## PS 44:12

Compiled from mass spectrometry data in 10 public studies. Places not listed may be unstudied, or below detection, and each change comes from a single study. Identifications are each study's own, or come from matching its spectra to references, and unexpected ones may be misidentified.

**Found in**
• retina (Mus musculus)	3 studies
• sciatic nerve (Mus musculus)	3 studies
• skeletal muscle (Mus musculus)	2 studies
• skeletal muscle (Danio rerio)	1 study
• eye (Mus musculus)	1 study
• blood plasma (Mus musculus)	1 study
• kidney (Mus musculus)	1 study
• dorsal root ganglion (Mus musculus)	1 study
• cerebral cortex (Mus musculus)	1 study
• cerebellum (Mus musculus)	1 study
• hippocampus (Mus musculus)	1 study
• hypothalamus (Mus musculus)	1 study
• medulla (Mus musculus)	1 study
• midbrain (Mus musculus)	1 study
• olfactory bulb (Mus musculus)	1 study
• pons (Mus musculus)	1 study
• thalamus (Mus musculus)	1 study
• basal ganglia (Mus musculus)	1 study
• brain (Mus musculus)	1 study
• spinal cord (Mus musculus)	1 study

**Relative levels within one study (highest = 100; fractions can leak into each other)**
• Mus musculus: cerebellum 100, medulla 82, midbrain 75, pons 69, down to olfactory bulb 35

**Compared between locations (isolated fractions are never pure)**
• olfactory bulb vs cerebral cortex — brain regions of 92-week-old wild-type C57BL/6N mice — 1.5× lower (n=15)